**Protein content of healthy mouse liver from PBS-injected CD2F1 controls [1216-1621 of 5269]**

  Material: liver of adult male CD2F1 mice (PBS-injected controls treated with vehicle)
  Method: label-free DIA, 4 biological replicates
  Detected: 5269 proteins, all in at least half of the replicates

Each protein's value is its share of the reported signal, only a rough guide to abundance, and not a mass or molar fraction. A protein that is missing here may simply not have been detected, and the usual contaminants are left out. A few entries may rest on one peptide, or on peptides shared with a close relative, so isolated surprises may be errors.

| Gene | Protein name | Share (ppm) |
| --- | --- | --- |
| Wdr1 | WD repeat-containing protein 1 | 110 |
| Tmed9 | Transmembrane emp24 domain-containing protein 9 | 110 |
| Uso1 | General vesicular transport factor p115 | 110 |
| Fkbp2 | Peptidyl-prolyl cis-trans isomerase FKBP2 | 110 |
| Tfr2 | Transferrin receptor protein 2 | 110 |
| Aarsd1 | Alanyl-tRNA editing protein Aarsd1 | 110 |
| Copz1 | Coatomer subunit zeta-1 | 110 |
| Scarb1 | Scavenger receptor class B member 1 | 110 |
| Mavs | Mitochondrial antiviral-signaling protein | 110 |
| Ubqln1 | Ubiquilin-1 | 110 |
| Apoa4 | Apolipoprotein A-IV | 110 |
| Fads2 | Acyl-CoA 6-desaturase | 110 |
| Mtnd4 | NADH-ubiquinone oxidoreductase chain 4 | 110 |
| Gstt3 | Glutathione S-transferase theta-3 | 110 |
| Q9CYS6 | Uncharacterized protein C2orf72 homolog | 110 |
| Dnah12 | Dynein axonemal heavy chain 12 | 110 |
| Col6a1 | Collagen alpha-1(VI) chain | 110 |
| Srprb | Signal recognition particle receptor subunit beta | 110 |
| Nup210 | Nuclear pore membrane glycoprotein 210 | 110 |
| Cttn | Src substrate cortactin | 110 |
| Eppk1 | Epiplakin | 110 |
| Arpc3 | Actin-related protein 2/3 complex subunit 3 | 110 |
| Tra2b | Transformer-2 protein homolog beta | 110 |
| Ndufb3 | NADH dehydrogenase [ubiquinone] 1 beta subcomplex subunit 3 | 110 |
| Pdlim5 | PDZ and LIM domain protein 5 | 110 |
| Mtx2 | Metaxin-2 | 110 |
| Stab2 | Stabilin-2 | 110 |
| Hdhd5 | Haloacid dehalogenase-like hydrolase domain-containing 5 | 110 |
| Ctsh | Pro-cathepsin H | 110 |
| Dhcr24 | Delta(24)-sterol reductase | 110 |
| Txndc17 | Thioredoxin domain-containing protein 17 | 110 |
| Septin7 | Septin-7 | 110 |
| Hsd17b11 | Estradiol 17-beta-dehydrogenase 11 | 110 |
| Ddx3x | ATP-dependent RNA helicase DDX3X | 110 |
| Eif2a | Eukaryotic translation initiation factor 2A | 110 |
| Endog | Endonuclease G, mitochondrial | 110 |
| Psma6 | Proteasome subunit alpha type-6 | 110 |
| Get3 | ATPase GET3 | 110 |
| Prep | Prolyl endopeptidase | 110 |
| Tmem126a | Transmembrane protein 126A | 110 |
| Gpd1l | Glycerol-3-phosphate dehydrogenase 1-like protein | 110 |
| Fth1 | Ferritin heavy chain | 110 |
| Hmbs | Porphobilinogen deaminase | 110 |
| Ahcyl1 | S-adenosylhomocysteine hydrolase-like protein 1 | 110 |
| Ctsa | Lysosomal protective protein | 110 |
| Akr1b1 | Aldo-keto reductase family 1 member B1 | 110 |
| Dhx9 | ATP-dependent RNA helicase A | 110 |
| Ndufb6 | NADH dehydrogenase [ubiquinone] 1 beta subcomplex subunit 6 | 110 |
| Eps8l2 | Epidermal growth factor receptor kinase substrate 8-like protein 2 | 110 |
| Calu | Calumenin | 110 |
| Amt | Aminomethyltransferase, mitochondrial | 110 |
| Snx3 | Sorting nexin-3 | 110 |
| D2hgdh | D-2-hydroxyglutarate dehydrogenase, mitochondrial | 110 |
| Psmc5 | 26S proteasome regulatory subunit 8 | 110 |
| Sptb | Spectrin beta chain, erythrocytic | 110 |
| Nudt19 | Acyl-coenzyme A diphosphatase NUDT19 | 110 |
| Cdc5l | Cell division cycle 5-like protein | 110 |
| Cpne3 | Copine-3 | 110 |
| Tuba1c | Tubulin alpha-1C chain | 110 |
| Afg3l2 | Mitochondrial inner membrane m-AAA protease component AFG3L2 | 110 |
| Banf1 | Barrier-to-autointegration factor | 110 |
| Pmpca | Mitochondrial-processing peptidase subunit alpha | 110 |
| Chordc1 | Cysteine and histidine-rich domain-containing protein 1 | 110 |
| Gfus | GDP-L-fucose synthase | 110 |
| Eif4a2 | Eukaryotic initiation factor 4A-II | 110 |
| Vps26a | Vacuolar protein sorting-associated protein 26A | 110 |
| Myo1c | Unconventional myosin-Ic | 110 |
| Cluh | Clustered mitochondria protein homolog | 110 |
| Rhoa | Transforming protein RhoA | 110 |
| Rab1b | Ras-related protein Rab-1B | 110 |
| Pacsin3 | Protein kinase C and casein kinase II substrate protein 3 | 100 |
| Stt3b | Dolichyl-diphosphooligosaccharide--protein glycosyltransferase subunit STT3B | 100 |
| Clpp | ATP-dependent Clp protease proteolytic subunit, mitochondrial | 100 |
| Slc26a1 | Sulfate anion transporter 1 | 100 |
| Nap1l4 | Nucleosome assembly protein 1-like 4 | 100 |
| Acacb | Acetyl-CoA carboxylase 2 | 100 |
| Fcgrt | IgG receptor FcRn large subunit p51 | 100 |
| Atad1 | Outer mitochondrial transmembrane helix translocase | 100 |
| Synj2bp | Synaptojanin-2-binding protein | 100 |
| Rnpep | Aminopeptidase B | 100 |
| Grpel1 | GrpE protein homolog 1, mitochondrial | 100 |
| Ddi2 | Protein DDI1 homolog 2 | 100 |
| Rpl36a | Large ribosomal subunit protein eL42 | 100 |
| Miga2 | Mitoguardin 2 | 100 |
| Clptm1 | Putative lipid scramblase CLPTM1 | 100 |
| Cers2 | Ceramide synthase 2 | 100 |
| Eif5 | Eukaryotic translation initiation factor 5 | 100 |
| Thnsl2 | Threonine synthase-like 2 | 100 |
| Rac1 | Ras-related C3 botulinum toxin substrate 1 | 100 |
| Hnrnpll | Heterogeneous nuclear ribonucleoprotein L-like | 100 |
| Lrp1 | Prolow-density lipoprotein receptor-related protein 1 | 100 |
| Nudc | Nuclear migration protein nudC | 100 |
| Glrx3 | Glutaredoxin-3 | 100 |
| Eif4e | Eukaryotic translation initiation factor 4E | 100 |
| Lipa | Lysosomal acid lipase/cholesteryl ester hydrolase | 100 |
| Khsrp | Far upstream element-binding protein 2 | 100 |
| Kars1 | Lysine--tRNA ligase | 100 |
| Dennd10 | DENN domain-containing protein 10 | 100 |
| Btf3 | Transcription factor BTF3 | 100 |
| Ddx21 | Nucleolar RNA helicase 2 | 100 |
| Snrnp70 | U1 small nuclear ribonucleoprotein 70 kDa | 100 |
| Hpgd | 15-hydroxyprostaglandin dehydrogenase [NAD(+)] | 100 |
| Tm7sf2 | Delta(14)-sterol reductase TM7SF2 | 100 |
| Col6a2 | Collagen alpha-2(VI) chain | 100 |
| Plekha7 | Pleckstrin homology domain-containing family A member 7 | 100 |
| Sat2 | Thialysine N-epsilon-acetyltransferase | 100 |
| Creld2 | Protein disulfide isomerase Creld2 | 100 |
| Txn2 | Thioredoxin, mitochondrial | 100 |
| Nmt1 | Glycylpeptide N-tetradecanoyltransferase 1 | 100 |
| Usp14 | Ubiquitin carboxyl-terminal hydrolase 14 | 100 |
| Man2a1 | Alpha-mannosidase 2 | 100 |
| Abcb7 | Iron-sulfur clusters transporter ABCB7, mitochondrial | 100 |
| Dnajc3 | DnaJ homolog subfamily C member 3 | 100 |
| Tjp1 | Tight junction protein 1 | 100 |
| Cse1l | Exportin-2 | 100 |
| Atp6v0d1 | V-type proton ATPase subunit d 1 | 100 |
| Epb41l2 | Band 4.1-like protein 2 | 100 |
| Aprt | Adenine phosphoribosyltransferase | 100 |
| Aqp1 | Aquaporin-1 | 100 |
| Prodh2 | Hydroxyproline dehydrogenase | 99 |
| Cltb | Clathrin light chain B | 99 |
| Washc3 | WASH complex subunit 3 | 99 |
| Eif3f | Eukaryotic translation initiation factor 3 subunit F | 99 |
| Glb1 | Beta-galactosidase | 99 |
| Thrap3 | Thyroid hormone receptor-associated protein 3 | 99 |
| Clic1 | Chloride intracellular channel protein 1 | 98 |
| Scrn3 | Secernin-3 | 98 |
| Tfam | Transcription factor A, mitochondrial | 98 |
| Asah1 | Acid ceramidase | 98 |
| Emc8 | ER membrane protein complex subunit 8 | 98 |
| Gls2 | Glutaminase liver isoform, mitochondrial | 98 |
| Prps1 | Ribose-phosphate pyrophosphokinase 1 | 98 |
| Septin2 | Septin-2 | 98 |
| Ptcd3 | Small ribosomal subunit protein mS39 | 98 |
| Clta | Clathrin light chain A | 98 |
| Psmd3 | 26S proteasome non-ATPase regulatory subunit 3 | 97 |
| Adss1 | Adenylosuccinate synthetase isozyme 1 | 97 |
| Csnk2a1 | Casein kinase II subunit alpha | 97 |
| Bag3 | BAG family molecular chaperone regulator 3 | 97 |
| Surf4 | Surfeit locus protein 4 | 97 |
| Mov10 | Putative helicase MOV-10 | 97 |
| Apoa5 | Apolipoprotein A-V | 97 |
| Nap1l1 | Nucleosome assembly protein 1-like 1 | 96 |
| Cenpv | Centromere protein V | 96 |
| Eif1 | Eukaryotic translation initiation factor 1 | 96 |
| Gusb | Beta-glucuronidase | 96 |
| Impa1 | Inositol monophosphatase 1 | 96 |
| Rexo2 | Oligoribonuclease, mitochondrial | 96 |
| Inhca | Inhibitor of carbonic anhydrase | 96 |
| Gnl1 | Guanine nucleotide-binding protein-like 1 | 96 |
| Cnot10 | CCR4-NOT transcription complex subunit 10 | 95 |
| Ppp1cb | Serine/threonine-protein phosphatase PP1-beta catalytic subunit | 95 |
| Anxa2 | Annexin A2 | 95 |
| Hnrnpl | Heterogeneous nuclear ribonucleoprotein L | 95 |
| Spcs3 | Signal peptidase complex subunit 3 | 95 |
| Ufl1 | E3 UFM1-protein ligase 1 | 95 |
| Atg3 | Ubiquitin-like-conjugating enzyme ATG3 | 95 |
| Lum | Lumican | 95 |
| Tppp | Tubulin polymerization-promoting protein | 94 |
| Sfpq | Splicing factor, proline- and glutamine-rich | 94 |
| Mlycd | Malonyl-CoA decarboxylase, mitochondrial | 94 |
| Pgp | Glycerol-3-phosphate phosphatase | 94 |
| Ilvbl | 2-hydroxyacyl-CoA lyase 2 | 94 |
| Gart | Trifunctional purine biosynthetic protein adenosine-3 | 94 |
| Coq3 | Ubiquinone biosynthesis O-methyltransferase, mitochondrial | 93 |
| Micos13 | MICOS complex subunit MIC13 | 93 |
| Igkc | Immunoglobulin kappa constant | 93 |
| Rac2 | Ras-related C3 botulinum toxin substrate 2 | 93 |
| Ssb | Lupus La protein homolog | 93 |
| Ndufa3 | NADH dehydrogenase [ubiquinone] 1 alpha subcomplex subunit 3 | 93 |
| Nedd8 | Ubiquitin-like protein NEDD8 | 93 |
| U2af2 | Splicing factor U2AF 65 kDa subunit | 93 |
| Sts | Steryl-sulfatase | 93 |
| Gsdmd | Gasdermin-D | 92 |
| Ciapin1 | Anamorsin | 92 |
| Cmah | Cytidine monophosphate-N-acetylneuraminic acid hydroxylase | 92 |
| Commd5 | COMM domain-containing protein 5 | 92 |
| Gars1 | Glycine--tRNA ligase | 92 |
| Eif3d | Eukaryotic translation initiation factor 3 subunit D | 92 |
| Llgl1 | Lethal(2) giant larvae protein homolog 1 | 92 |
| Azgp1 | Zinc-alpha-2-glycoprotein | 92 |
| Lars1 | Leucine--tRNA ligase, cytoplasmic | 92 |
| Capza1 | F-actin-capping protein subunit alpha-1 | 92 |
| Hectd1 | E3 ubiquitin-protein ligase HECTD1 | 92 |
| Cdk5rap3 | CDK5 regulatory subunit-associated protein 3 | 92 |
| Enpep | Glutamyl aminopeptidase | 91 |
| Aimp1 | Aminoacyl tRNA synthase complex-interacting multifunctional protein 1 | 91 |
| Elavl1 | ELAV-like protein 1 | 91 |
| Pxmp2 | Peroxisomal membrane protein 2 | 91 |
| Gspt2 | Eukaryotic peptide chain release factor GTP-binding subunit ERF3B | 91 |
| Ubxn1 | UBX domain-containing protein 1 | 91 |
| Coro1c | Coronin-1C | 90 |
| Arvcf | Splicing regulator ARVCF | 90 |
| Npc2 | NPC intracellular cholesterol transporter 2 | 90 |
| Slc25a12 | Electrogenic aspartate/glutamate antiporter SLC25A12, mitochondrial | 90 |
| Apmap | Adipocyte plasma membrane-associated protein | 90 |
| Pfkm | ATP-dependent 6-phosphofructokinase, muscle type | 90 |
| Vps35 | Vacuolar protein sorting-associated protein 35 | 90 |
| Gstm7 | Glutathione S-transferase Mu 7 | 90 |
| Psmb5 | Proteasome subunit beta type-5 | 89 |
| Scly | Selenocysteine lyase | 89 |
| Eif3i | Eukaryotic translation initiation factor 3 subunit I | 89 |
| Eif3b | Eukaryotic translation initiation factor 3 subunit B | 89 |
| Coq9 | Ubiquinone biosynthesis protein COQ9, mitochondrial | 89 |
| Ostf1 | Osteoclast-stimulating factor 1 | 89 |
| Poldip2 | Polymerase delta-interacting protein 2 | 89 |
| Pxmp4 | Peroxisomal membrane protein 4 | 89 |
| Larp1 | La-related protein 1 | 89 |
| Rnps1 | RNA-binding protein with serine-rich domain 1 | 89 |
| Lgmn | Legumain | 89 |
| Elob | Elongin-B | 89 |
| Lmnb2 | Lamin-B2 | 88 |
| Srpra | Signal recognition particle receptor subunit alpha | 88 |
| Caprin1 | Caprin-1 | 88 |
| Ctsl | Procathepsin L | 88 |
| Polr2b | DNA-directed RNA polymerase II subunit RPB2 | 88 |
| Plaa | Phospholipase A-2-activating protein | 88 |
| Ehd1 | EH domain-containing protein 1 | 88 |
| Ighg1 | Ig gamma-1 chain C region secreted form | 88 |
| Tram1 | Translocating chain-associated membrane protein 1 | 87 |
| Tmem109 | Voltage-gated monoatomic cation channel TMEM109 | 87 |
| Snx2 | Sorting nexin-2 | 87 |
| Lsr | Lipolysis-stimulated lipoprotein receptor | 87 |
| Ecpas | Proteasome adapter and scaffold protein ECM29 | 87 |
| Ap2b1 | AP-2 complex subunit beta | 87 |
| Sf3a1 | Splicing factor 3A subunit 1 | 87 |
| Ankib1 | Ankyrin repeat and IBR domain-containing protein 1 | 87 |
| Psmd9 | 26S proteasome non-ATPase regulatory subunit 9 | 87 |
| Lyplal1 | Lysophospholipase-like protein 1 | 87 |
| Lrrc9 | Leucine-rich repeat-containing protein 9 | 87 |
| Vwa5a | von Willebrand factor A domain-containing protein 5A | 87 |
| Spcs1 | Signal peptidase complex subunit 1 | 87 |
| Ndufv3 | NADH dehydrogenase [ubiquinone] flavoprotein 3, mitochondrial | 87 |
| Ttc38 | Tetratricopeptide repeat protein 38 | 87 |
| Acot4 | Peroxisomal succinyl-coenzyme A thioesterase | 86 |
| Bcap31 | B-cell receptor-associated protein 31 | 86 |
| Abca6 | ATP-binding cassette sub-family A member 6 | 86 |
| Vps13c | Intermembrane lipid transfer protein VPS13C | 86 |
| Cops5 | COP9 signalosome complex subunit 5 | 86 |
| Timm50 | Mitochondrial import inner membrane translocase subunit TIM50 | 86 |
| Pfkl | ATP-dependent 6-phosphofructokinase, liver type | 86 |
| Gorasp2 | Golgi reassembly-stacking protein 2 | 86 |
| Hmgcs1 | Hydroxymethylglutaryl-CoA synthase, cytoplasmic | 86 |
| Epb41l5 | Band 4.1-like protein 5 | 86 |
| Mcts1 | Malignant T-cell-amplified sequence 1 | 86 |
| Pals2 | Protein PALS2 | 85 |
| Mrpl50 | Large ribosomal subunit protein mL50 | 85 |
| G3bp1 | Ras GTPase-activating protein-binding protein 1 | 85 |
| Mvd | Diphosphomevalonate decarboxylase | 85 |
| Derl1 | Derlin-1 | 85 |
| Dcps | m7GpppX diphosphatase | 85 |
| Psmb3 | Proteasome subunit beta type-3 | 85 |
| Nat8f2 | N-acetyltransferase family 8 member 2 | 85 |
| Mrps34 | Small ribosomal subunit protein mS34 | 85 |
| Eif3m | Eukaryotic translation initiation factor 3 subunit M | 85 |
| Abcc6 | ATP-binding cassette sub-family C member 6 | 85 |
| Bcl2l13 | Bcl-2-like protein 13 | 85 |
| Mgll | Monoglyceride lipase | 85 |
| Fmr1 | Fragile X messenger ribonucleoprotein 1 | 85 |
| Epb41 | Protein 4.1 | 85 |
| Ccdc47 | PAT complex subunit CCDC47 | 85 |
| Acot7 | Cytosolic acyl coenzyme A thioester hydrolase | 85 |
| Cacybp | Calcyclin-binding protein | 84 |
| Fermt2 | Fermitin family homolog 2 | 84 |
| Timm8a1 | Mitochondrial import inner membrane translocase subunit Tim8 A | 84 |
| Iah1 | Isoamyl acetate-hydrolyzing esterase 1 homolog | 84 |
| Gpx4 | Phospholipid hydroperoxide glutathione peroxidase GPX4 | 84 |
| Naga | Alpha-N-acetylgalactosaminidase | 84 |
| Dlg1 | Disks large homolog 1 | 84 |
| Ndufa11 | NADH dehydrogenase [ubiquinone] 1 alpha subcomplex subunit 11 | 84 |
| Creld1 | Protein disulfide isomerase Creld1 | 84 |
| Eif3k | Eukaryotic translation initiation factor 3 subunit K | 84 |
| Etf1 | Eukaryotic peptide chain release factor subunit 1 | 84 |
| Nolc1 | Nucleolar and coiled-body phosphoprotein 1 | 84 |
| Cd81 | CD81 antigen | 84 |
| Fis1 | Mitochondrial fission 1 protein | 83 |
| Rab1a | Ras-related protein Rab-1A | 83 |
| Tagln | Transgelin | 83 |
| Gnpnat1 | Glucosamine 6-phosphate N-acetyltransferase | 83 |
| Nlrx1 | NLR family member X1 | 83 |
| Clu | Clusterin | 83 |
| Nudt21 | Cleavage and polyadenylation specificity factor subunit 5 | 83 |
| Vtn | Vitronectin | 83 |
| Ppt1 | Palmitoyl-protein thioesterase 1 | 83 |
| Ube2d3 | Ubiquitin-conjugating enzyme E2 D3 | 83 |
| Rtcb | RNA-splicing ligase RtcB homolog | 83 |
| Dynlrb1 | Dynein light chain roadblock-type 1 | 83 |
| Dpp7 | Dipeptidyl peptidase 2 | 83 |
| Myo1b | Unconventional myosin-Ib | 82 |
| Hrg | Histidine-rich glycoprotein | 82 |
| Ufc1 | Ubiquitin-fold modifier-conjugating enzyme 1 | 82 |
| Acaca | Acetyl-CoA carboxylase 1 | 82 |
| Hbs1l | HBS1-like protein | 82 |
| Sri | Sorcin | 82 |
| Rab9a | Ras-related protein Rab-9A | 82 |
| Anxa11 | Annexin A11 | 82 |
| P01878 | Ig alpha chain C region | 82 |
| Afmid | Kynurenine formamidase | 82 |
| Rbm39 | RNA-binding protein 39 | 81 |
| Ifitm2 | Interferon-induced transmembrane protein 2 | 81 |
| Itpr2 | Inositol 1,4,5-trisphosphate-gated calcium channel ITPR2 | 81 |
| Dpysl2 | Dihydropyrimidinase-related protein 2 | 81 |
| Tbrg4 | FAST kinase domain-containing protein 4 | 81 |
| Abcc3 | ATP-binding cassette sub-family C member 3 | 81 |
| Timm8b | Mitochondrial import inner membrane translocase subunit Tim8 B | 81 |
| Pars2 | Probable proline--tRNA ligase, mitochondrial | 81 |
| Ggcx | Vitamin K-dependent gamma-carboxylase | 81 |
| Opa1 | Dynamin-like GTPase OPA1, mitochondrial | 81 |
| Nans | N-acetylneuraminate-9-phosphate synthase | 81 |
| Dera | Deoxyribose-phosphate aldolase | 81 |
| Adi1 | Acireductone dioxygenase | 81 |
| Zfr | Zinc finger RNA-binding protein | 81 |
| Gale | UDP-glucose 4-epimerase | 81 |
| Psmd8 | 26S proteasome non-ATPase regulatory subunit 8 | 81 |
| Snrpg | Small nuclear ribonucleoprotein G | 81 |
| Pafah1b2 | Platelet-activating factor acetylhydrolase IB subunit alpha2 | 81 |
| Sgta | Small glutamine-rich tetratricopeptide repeat-containing protein alpha | 81 |
| Cp | Ceruloplasmin | 80 |
| Rps27a | Ubiquitin-ribosomal protein eS31 fusion protein | 80 |
| Atl2 | Atlastin-2 | 80 |
| Samhd1 | Deoxynucleoside triphosphate triphosphohydrolase SAMHD1 | 80 |
| Tsc22d1 | TSC22 domain family protein 1 | 80 |
| Slmap | Sarcolemmal membrane-associated protein | 80 |
| Ilf3 | Interleukin enhancer-binding factor 3 | 80 |
| C4b | Complement C4-B | 80 |
| Cops3 | COP9 signalosome complex subunit 3 | 80 |
| Plbd1 | Phospholipase B-like 1 | 80 |
| Rps29 | Small ribosomal subunit protein uS14 | 80 |
| Hspb8 | Heat shock protein beta-8 | 80 |
| Septin9 | Septin-9 | 80 |
| Cgn | Cingulin | 80 |
| Xpnpep1 | Xaa-Pro aminopeptidase 1 | 80 |
| Cyp4f14 | Leukotriene-B4 omega-hydroxylase 3 | 80 |
| Lgals1 | Galectin-1 | 80 |
| Macrod1 | ADP-ribose glycohydrolase MACROD1 | 80 |
| Slc35e1 | Solute carrier family 35 member E1 | 79 |
| Plcd3 | 1-phosphatidylinositol 4,5-bisphosphate phosphodiesterase delta-3 | 79 |
| Eea1 | Early endosome antigen 1 | 79 |
| Pon2 | Serum paraoxonase/arylesterase 2 | 79 |
| Slc6a12 | Sodium- and chloride-dependent betaine transporter | 79 |
| Mapk3 | Mitogen-activated protein kinase 3 | 79 |
| Ighm | Immunoglobulin heavy constant mu | 79 |
| Abcf1 | ATP-binding cassette sub-family F member 1 | 79 |
| Emc1 | ER membrane protein complex subunit 1 | 79 |
| Mocos | Molybdenum cofactor sulfurase | 79 |
| Upb1 | Beta-ureidopropionase | 79 |
| Agpat3 | 1-acyl-sn-glycerol-3-phosphate acyltransferase gamma | 79 |
| Fkbp3 | Peptidyl-prolyl cis-trans isomerase FKBP3 | 79 |
| Sec63 | Translocation protein SEC63 homolog | 79 |
| Lsm14a | Protein LSM14 homolog A | 78 |
| Cdc37 | Hsp90 co-chaperone Cdc37 | 78 |
| Psmd6 | 26S proteasome non-ATPase regulatory subunit 6 | 78 |
| Ndufa6 | NADH dehydrogenase [ubiquinone] 1 alpha subcomplex subunit 6 | 78 |
| Slc25a21 | Mitochondrial 2-oxodicarboxylate carrier | 78 |
| Itih1 | Inter-alpha-trypsin inhibitor heavy chain H1 | 78 |
| Ppox | Protoporphyrinogen oxidase | 78 |
| Gmps | GMP synthase [glutamine-hydrolyzing] | 78 |
| Arpc2 | Actin-related protein 2/3 complex subunit 2 | 78 |
| Lamtor1 | Ragulator complex protein LAMTOR1 | 78 |
| Ank1 | Ankyrin-1 | 78 |
| Slc16a1 | Monocarboxylate transporter 1 | 77 |
| Prxl2b | Prostamide/prostaglandin F synthase | 77 |
| Sacm1l | Phosphatidylinositol-3-phosphatase SAC1 | 77 |
| Upf1 | Regulator of nonsense transcripts 1 | 77 |
| Oxsm | 3-oxoacyl-[acyl-carrier-protein] synthase, mitochondrial | 77 |
| Mrps35 | Small ribosomal subunit protein mS35 | 77 |
| Cnn3 | Calponin-3 | 77 |
| Uba2 | SUMO-activating enzyme subunit 2 | 77 |
| Ppcs | Phosphopantothenate--cysteine ligase | 77 |
| Myg1 | MYG1 exonuclease | 77 |
| Naxd | ATP-dependent (S)-NAD(P)H-hydrate dehydratase | 77 |
| Fkbp8 | Peptidyl-prolyl cis-trans isomerase FKBP8 | 77 |
| Ranbp2 | E3 SUMO-protein ligase RanBP2 | 77 |
| Nadsyn1 | Glutamine-dependent NAD(+) synthetase | 76 |
| Idh3g | Isocitrate dehydrogenase [NAD] subunit gamma 1, mitochondrial | 76 |
| Htra2 | Serine protease HTRA2, mitochondrial | 76 |
| Ddx17 | Probable ATP-dependent RNA helicase DDX17 | 76 |
| Sorbs1 | Sorbin and SH3 domain-containing protein 1 | 76 |
| Ppm1b | Protein phosphatase 1B | 76 |
| Wdr77 | Methylosome protein WDR77 | 76 |
| Baiap2 | BAR/IMD domain-containing adapter protein 2 | 76 |
| Kif21a | Kinesin-like protein KIF21A | 75 |
| Rab11b | Ras-related protein Rab-11B | 75 |
| Kng1 | Kininogen-1 | 75 |
| Rsu1 | Ras suppressor protein 1 | 75 |
| Pdk2 | [Pyruvate dehydrogenase (acetyl-transferring)] kinase isozyme 2, mitochondrial | 75 |
| Matr3 | Matrin-3 | 75 |
| Acnat1 | Acyl-coenzyme A amino acid N-acyltransferase 1 | 75 |
| Dap | Death-associated protein 1 | 75 |
| Ube2m | NEDD8-conjugating enzyme Ubc12 | 75 |
| Gdi1 | Rab GDP dissociation inhibitor alpha | 75 |
| Smc1a | Structural maintenance of chromosomes protein 1A | 75 |
| Mtss1 | Protein MTSS 1 | 75 |
| Pigr | Polymeric immunoglobulin receptor | 75 |
| Tomm7 | Mitochondrial import receptor subunit TOM7 homolog | 74 |
| Slc22a1 | Solute carrier family 22 member 1 | 74 |
| Actb | Actin, cytoplasmic 1 | 74 |
| Gatad2b | Transcriptional repressor p66-beta | 74 |
| Cd99 | CD99 antigen | 74 |
| Tmem135 | Transmembrane protein 135 | 74 |
| Tor1b | Torsin-1B | 74 |
| Coro1b | Coronin-1B | 74 |
| Calcrl | Calcitonin gene-related peptide type 1 receptor | 74 |
| Cotl1 | Coactosin-like protein | 74 |
| Stom | Stomatin | 74 |
| Ociad1 | OCIA domain-containing protein 1 | 74 |